# Gossypium hirsutum LOC107896312, Dihydrolipoamide acetyltransferase component of pyruvate dehydrogenase complex

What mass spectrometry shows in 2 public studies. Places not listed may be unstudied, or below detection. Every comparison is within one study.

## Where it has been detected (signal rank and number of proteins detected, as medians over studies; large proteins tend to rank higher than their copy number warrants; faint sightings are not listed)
pollen [no. 400 of 810 (1 study)]
mature pollen [no. 1200 of 4400 (1 study)]
pollen, uninucleate microspore stage [no. 1400 of 4400 (1 study)]
pollen, tetrad stage [no. 1400 of 4400 (1 study)]
pollen, binucleate microspore stage [no. 1500 of 4500 (1 study)]